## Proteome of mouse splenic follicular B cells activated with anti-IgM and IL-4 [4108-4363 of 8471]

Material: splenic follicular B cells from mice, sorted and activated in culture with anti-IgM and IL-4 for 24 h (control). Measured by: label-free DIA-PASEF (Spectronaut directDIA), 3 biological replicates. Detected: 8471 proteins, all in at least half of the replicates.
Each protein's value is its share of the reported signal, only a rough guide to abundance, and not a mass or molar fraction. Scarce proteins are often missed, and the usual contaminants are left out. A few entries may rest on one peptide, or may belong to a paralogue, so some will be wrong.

rank,gene,protein_name,share (ppm)
4108,Traf1,TNF receptor-associated factor 1,24
4109,Lactb2,Endoribonuclease LACTB2,24
4110,Psmd10,26S proteasome non-ATPase regulatory subunit 10,24
4111,Ncoa2,Nuclear receptor coactivator 2,24
4112,Zer1,Protein zer-1 homolog,24
4113,Znf608,Zinc finger protein 608,24
4114,Pus3,tRNA pseudouridine(38/39) synthase,24
4115,Smg9,Nonsense-mediated mRNA decay factor SMG9,23
4116,Mnat1,CDK-activating kinase assembly factor MAT1,23
4117,Armh3,Armadillo-like helical domain-containing protein 3,23
4118,Nlrc4,NLR family CARD domain-containing protein 4,23
4119,Ccdc137,Coiled-coil domain-containing protein 137,23
4120,Mrpl58,Large ribosomal subunit protein mL62,23
4121,Pnpo,Pyridoxine-5'-phosphate oxidase,23
4122,Pip5k1a,Phosphatidylinositol 4-phosphate 5-kinase type-1 alpha,23
4123,Tmppe,D3Transmembrane protein with metallophosphoesterase domain,23
4124,Ppm1a,Protein phosphatase 1A,23
4125,Naga,Alpha-N-acetylgalactosaminidase,23
4126,Sfr1,Swi5-dependent recombination DNA repair protein 1 homolog,23
4127,Galnt7,N-acetylgalactosaminyltransferase 7,23
4128,Pts,6-pyruvoyl tetrahydrobiopterin synthase,23
4129,Rfxap,Regulatory factor X-associated protein,23
4130,Ttf2,Transcription termination factor 2,23
4131,Xiap,E3 ubiquitin-protein ligase XIAP,23
4132,Fabp5,Fatty acid-binding protein 5,23
4133,Mtmr14,"Phosphatidylinositol-3,5-bisphosphate 3-phosphatase MTMR14",23
4134,Trim21,E3 ubiquitin-protein ligase TRIM21,23
4135,Gtf2a1,Transcription initiation factor IIA subunit 1,23
4136,Tada1,Transcriptional adapter 1,23
4137,Siglec10,Sialic acid-binding Ig-like lectin 10,23
4138,Birc2,Baculoviral IAP repeat-containing protein 2,23
4139,Borcs6,BLOC-1-related complex subunit 6,23
4140,Sap30bp,SAP30-binding protein,23
4141,Mrpl24,Large ribosomal subunit protein uL24m,23
4142,Mad2l1bp,MAD2L1-binding protein,23
4143,Mydgf,Myeloid-derived growth factor,23
4144,Gcc1,GRIP and coiled-coil domain-containing protein 1,23
4145,Ptprcap,Protein tyrosine phosphatase receptor type C-associated protein,23
4146,Zfand5,AN1-type zinc finger protein 5,23
4147,Phax,Phosphorylated adapter RNA export protein,23
4148,Zbtb2,Q3V1Zinc finger and BTB domain-containing protein 2,23
4149,Ssh1,Protein phosphatase Slingshot homolog 1,23
4150,Ints15,Integrator complex subunit 15,23
4151,Atg5,Autophagy protein 5,23
4152,Dip2c,B2Dip2c protein,23
4153,Lnpk,Endoplasmic reticulum junction formation protein lunapark,23
4154,Szt2,KICSTOR complex protein SZT2,23
4155,Atp5mj,"ATP synthase F(0) complex subunit j, mitochondrial",23
4156,Zranb2,Zinc finger Ran-binding domain-containing protein 2,23
4157,Gfer,FAD-linked sulfhydryl oxidase ALR,23
4158,Arid3b,AT-rich interactive domain-containing protein 3B,23
4159,Rimoc1,RAB7A-interacting MON1-CCZ1 complex subunit 1,23
4160,Srsf6,Serine/arginine-rich splicing factor 6,23
4161,Ptdss1,Phosphatidylserine synthase 1,23
4162,Fgr,Tyrosine-protein kinase Fgr,23
4163,Rttn,Rotatin,23
4164,St7,Suppressor of tumorigenicity 7 protein,23
4165,Polr3c,DNA-directed RNA polymerase III subunit RPC3,23
4166,Dcaf11,DDB1- and CUL4-associated factor 11,23
4167,Ap1s2,AP-1 complex subunit sigma-2,23
4168,Akt1s1,Proline-rich AKT1 substrate 1,23
4169,Msl2,E3 ubiquitin-protein ligase MSL2,23
4170,Spcs1,Signal peptidase complex subunit 1,23
4171,Cacul1,CDK2-associated and cullin domain-containing protein 1,23
4172,Vkorc1,Vitamin K epoxide reductase complex subunit 1,23
4173,Hps3,BLOC-2 complex member HPS3,23
4174,L2hgdh,"L-2-hydroxyglutarate dehydrogenase, mitochondrial",23
4175,Ugdh,UDP-glucose 6-dehydrogenase,23
4176,Atp2c1,Calcium-transporting ATPase type 2C member 1,23
4177,Syne1,Nesprin-1,23
4178,Zdhhc13,Palmitoyltransferase ZDHHC13,23
4179,Ankrd11,Ankyrin repeat domain-containing protein 11,23
4180,H2bc14/H2bc18,Histone H2B type 1-M,23
4181,Tec,Tyrosine-protein kinase Tec,23
4182,Tab1,TGF-beta-activated kinase 1 and MAP3K7-binding protein 1,23
4183,Rrm2,Ribonucleoside-diphosphate reductase subunit M2,23
4184,Ovca2,Esterase OVCA2,23
4185,Nf1,Neurofibromin,22
4186,Yipf3,Protein YIPF3,22
4187,Mrpl38,Large ribosomal subunit protein mL38,22
4188,Zfp292,Zinc finger protein 292,22
4189,Cab39l,Calcium-binding protein 39-like,22
4190,Tk2,"Thymidine kinase 2, mitochondrial",22
4191,Mpc1,Mitochondrial pyruvate carrier 1,22
4192,Vezf1,Q5Vascular endothelial zinc finger 1,22
4193,Rbl1,Retinoblastoma-like protein 1,22
4194,Ciao2a,Cytosolic iron-sulfur assembly component 2A,22
4195,Ccdc6,Coiled-coil domain-containing protein 6,22
4196,Kif21b,Kinesin-like protein KIF21B,22
4197,Krit1,Krev interaction trapped protein 1,22
4198,Ndc1,Nucleoporin NDC1,22
4199,Thg1l,Probable tRNA(His) guanylyltransferase,22
4200,Dph2,2-(3-amino-3-carboxypropyl)histidine synthase subunit 2,22
4201,Pdp2,"[Pyruvate dehydrogenase [acetyl-transferring]]-phosphatase 2, mitochondrial",22
4202,Acd,Adrenocortical dysplasia protein,22
4203,Ube2j1,Ubiquitin-conjugating enzyme E2 J1,22
4204,Mcrip1,Mapk-regulated corepressor-interacting protein 1,22
4205,Stx4,Syntaxin-4,22
4206,Rbm45,RNA-binding protein 45,22
4207,Slc27a1,Long-chain fatty acid transport protein 1,22
4208,Reep5,Receptor expression-enhancing protein 5,22
4209,Mrpl1,Large ribosomal subunit protein uL1m,22
4210,Eef2k,Eukaryotic elongation factor 2 kinase,22
4211,Zyg11b,Protein zyg-11 homolog B,22
4212,Marchf5,E3 ubiquitin-protein ligase MARCHF5,22
4213,Dcp1b,mRNA-decapping enzyme 1B,22
4214,Cog6,Conserved oligomeric Golgi complex subunit 6,22
4215,Ppp1r2,Protein phosphatase inhibitor 2,22
4216,Igf2bp3,Insulin-like growth factor 2 mRNA-binding protein 3,22
4217,Fam169b,Protein FAM169B,22
4218,Bud13,BUD13 homolog,22
4219,Mrpl47,Large ribosomal subunit protein uL29m,22
4220,Commd7,COMM domain-containing protein 7,22
4221,Gabpb2,GA-binding protein subunit beta-2,22
4222,Pik3c2a,Phosphatidylinositol 4-phosphate 3-kinase C2 domain-containing subunit alpha,22
4223,Lsm1,U6 snRNA-associated Sm-like protein LSm1,22
4224,Scpep1,Retinoid-inducible serine carboxypeptidase,22
4225,Tsc1,Hamartin,22
4226,Tatdn1,Deoxyribonuclease TATDN1,22
4227,Gzma,Granzyme A,22
4228,Ascc1,Activating signal cointegrator 1 complex subunit 1,22
4229,Zbp1,Z-DNA-binding protein 1,22
4230,Rb1cc1,RB1-inducible coiled-coil protein 1,22
4231,Maz,Myc-associated zinc finger protein,22
4232,Prr14l,E9Q7Proline rich 14-like,22
4233,Glul,Glutamine synthetase,22
4234,Elp6,Elongator complex protein 6,22
4235,Ube2q2,Ubiquitin-conjugating enzyme E2 Q2,22
4236,Taf3,Transcription initiation factor TFIID subunit 3,22
4237,Cyth1,Cytohesin-1,22
4238,Tmem87a,Transmembrane protein 87A,22
4239,Ccdc134,Coiled-coil domain-containing protein 134,22
4240,Poll,DNA polymerase lambda,22
4241,Nufip2,FMR1-interacting protein NUFIP2,22
4242,Gtf2h2,General transcription factor IIH subunit 2,22
4243,Znf330,Zinc finger protein 330,22
4244,Apoo,MICOS complex subunit Mic26,22
4245,Gaa,Lysosomal alpha-glucosidase,22
4246,Pex3,Peroxisomal biogenesis factor 3,22
4247,Ngdn,Neuroguidin,22
4248,Ciita,MHC class II transactivator,21
4249,Coq3,"Ubiquinone biosynthesis O-methyltransferase, mitochondrial",21
4250,Cep97,Centrosomal protein of 97 kDa,21
4251,Nsun6,tRNA (cytosine(72)-C(5))-methyltransferase NSUN6,21
4252,Irak2,Interleukin-1 receptor-associated kinase-like 2,21
4253,Rabif,Guanine nucleotide exchange factor MSS4,21
4254,Stam,Signal transducing adapter molecule 1,21
4255,Sdhd,"Succinate dehydrogenase [ubiquinone] cytochrome b small subunit, mitochondrial",21
4256,Cdc42se2,CDC42 small effector protein 2,21
4257,Mrpl22,Large ribosomal subunit protein uL22m,21
4258,Ctdspl2,CTD small phosphatase-like protein 2,21
4259,Eif2ak2,"Interferon-induced, double-stranded RNA-activated protein kinase",21
4260,Wdr89,WD repeat-containing protein 89,21
4261,Trim59,Tripartite motif-containing protein 59,21
4262,Diaph2,Protein diaphanous homolog 2,21
4263,Scaper,B2S phase cyclin A-associated protein in the ER,21
4264,Zfc3h1,"B2Zinc finger, C3H1-type containing",21
4265,Ppp2r2d,Serine/threonine-protein phosphatase 2A 55 kDa regulatory subunit B delta isoform,21
4266,Brd7,Bromodomain-containing protein 7,21
4267,Tgfbr1,TGF-beta receptor type-1,21
4268,Krtcap2,Dolichyl-diphosphooligosaccharide--protein glycosyltransferase subunit KCP2,21
4269,Fam20b,Glycosaminoglycan xylosylkinase,21
4270,Camk2g,Calcium/calmodulin-dependent protein kinase type II subunit gamma,21
4271,Kcmf1,E3 ubiquitin-protein ligase KCMF1,21
4272,Mrpl18,Large ribosomal subunit protein uL18m,21
4273,Odr4,Protein odr-4 homolog,21
4274,Kifbp,KIF-binding protein,21
4275,Ptpre,Receptor-type tyrosine-protein phosphatase epsilon,21
4276,Med30,Mediator of RNA polymerase II transcription subunit 30,21
4277,Traf4,TNF receptor-associated factor 4,21
4278,Secisbp2,Selenocysteine insertion sequence-binding protein 2,21
4279,Carhsp1,Calcium-regulated heat stable protein 1,21
4280,Gstk1,Glutathione S-transferase kappa 1,21
4281,Btrc,F-box/WD repeat-containing protein 1A,21
4282,Agpat3,1-acyl-sn-glycerol-3-phosphate acyltransferase gamma,21
4283,Tbc1d25,TBC1 domain family member 25,21
4284,Crk,Adapter molecule crk,21
4285,Flot1,Flotillin-1,21
4286,Abhd16a,Phosphatidylserine lipase ABHD16A,21
4287,Tfb1m,"Dimethyladenosine transferase 1, mitochondrial",21
4288,Snip1,Smad nuclear-interacting protein 1,21
4289,Plch1,"1-phosphatidylinositol 4,5-bisphosphate phosphodiesterase eta-1",21
4290,Uros,Uroporphyrinogen-III synthase,21
4291,R3hcc1,R3H and coiled-coil domain-containing protein 1,21
4292,Rbms1,"RNA-binding motif, single-stranded-interacting protein 1",21
4293,Atp11c,Phospholipid-transporting ATPase 11C,21
4294,Depdc5,GATOR1 complex protein DEPDC5,21
4295,Mtmr2,"Phosphatidylinositol-3,5-bisphosphate 3-phosphatase MTMR2",21
4296,Pias2,E3 SUMO-protein ligase PIAS2,21
4297,Pptc7,Protein phosphatase PTC7 homolog,21
4298,Opa3,Optic atrophy 3 protein homolog,21
4299,Glrx,Glutaredoxin-1,21
4300,Ccdc127,Coiled-coil domain-containing protein 127,21
4301,Tubb6,Tubulin beta-6 chain,21
4302,Aamdc,Mth938 domain-containing protein,21
4303,Isg20,Interferon-stimulated gene 20 kDa protein,21
4304,Nagk,N-acetyl-D-glucosamine kinase,21
4305,Rufy3,Protein RUFY3,21
4306,Fahd2a,"Oxaloacetate tautomerase Fahd2a, mitochondrial",21
4307,Slc2a1,"Solute carrier family 2, facilitated glucose transporter member 1",21
4308,Ehmt2,Histone-lysine N-methyltransferase EHMT2,21
4309,Rnf126,E3 ubiquitin-protein ligase RNF126,21
4310,Klhl25,Kelch-like protein 25,21
4311,Mrps23,Small ribosomal subunit protein mS23,21
4312,Itgb3,Integrin beta-3,21
4313,Coq8b,"Atypical kinase COQ8B, mitochondrial",21
4314,Riok2,Serine/threonine-protein kinase RIO2,21
4315,Baz2a,Bromodomain adjacent to zinc finger domain protein 2A,21
4316,Nktr,NK-tumor recognition protein,21
4317,Ubac2,Ubiquitin-associated domain-containing protein 2,21
4318,Rab24,Ras-related protein Rab-24,21
4319,Papolg,Poly(A) polymerase gamma,21
4320,Pole3,DNA polymerase epsilon subunit 3,21
4321,Chid1,Chitinase domain-containing protein 1,21
4322,Serpinb6,Serpin B6,21
4323,Ago3,Protein argonaute-3,21
4324,Fmnl3,Formin-like protein 3,21
4325,Trim65,E3 ubiquitin-protein ligase TRIM65,21
4326,Kansl3,KAT8 regulatory NSL complex subunit 3,21
4327,Irf2bpl,Probable E3 ubiquitin-protein ligase IRF2BPL,21
4328,Clybl,"Citramalyl-CoA lyase, mitochondrial",21
4329,Hdac6,Protein deacetylase HDAC6,21
4330,Noa1,Nitric oxide-associated protein 1,21
4331,Kdm5c,Lysine-specific demethylase 5C,21
4332,Tcf20,Transcription factor 20,21
4333,Stambp,STAM-binding protein,21
4334,Ndufb1,NADH dehydrogenase [ubiquinone] 1 beta subcomplex subunit 1,21
4335,Hagh,"Hydroxyacylglutathione hydrolase, mitochondrial",21
4336,Riox1,Ribosomal oxygenase 1,21
4337,Ubn2,Ubinuclein-2,21
4338,Bsdc1,BSD domain-containing protein 1,21
4339,Cbx4,E3 SUMO-protein ligase CBX4,21
4340,Kidins220,A0A1Y7Kinase D-interacting substrate 220,21
4341,Bcl10,B-cell lymphoma/leukemia 10,20
4342,Ssr3,Translocon-associated protein subunit gamma,20
4343,Mff,Mitochondrial fission factor,20
4344,Pdzd8,PDZ domain-containing protein 8,20
4345,Mpg,DNA-3-methyladenine glycosylase,20
4346,Slc2a6,"Solute carrier family 2, facilitated glucose transporter member 6",20
4347,Polr2d,DNA-directed RNA polymerase II subunit RPB4,20
4348,Cox20,"Cytochrome c oxidase assembly protein COX20, mitochondrial",20
4349,Haus5,HAUS augmin-like complex subunit 5,20
4350,Yju2,Splicing factor YJU2,20
4351,Odf2,Outer dense fiber protein 2,20
4352,Hcfc2,Host cell factor 2,20
4353,Ercc6,DNA excision repair protein ERCC-6,20
4354,Glrx5,"Glutaredoxin-related protein 5, mitochondrial",20
4355,Arhgap5,Rho GTPase-activating protein 5,20
4356,Smad4,Mothers against decapentaplegic homolog 4,20
4357,Agap2,"Arf-GAP with GTPase, ANK repeat and PH domain-containing protein 2",20
4358,Ampd3,AMP deaminase 3,20
4359,Fxr2,RNA-binding protein FXR2,20
4360,Sidt2,SID1 transmembrane family member 2,20
4361,Scnm1,Sodium channel modifier 1,20
4362,Tasor2,Protein TASOR 2,20
4363,Sephs2,"Selenide, water dikinase 2",20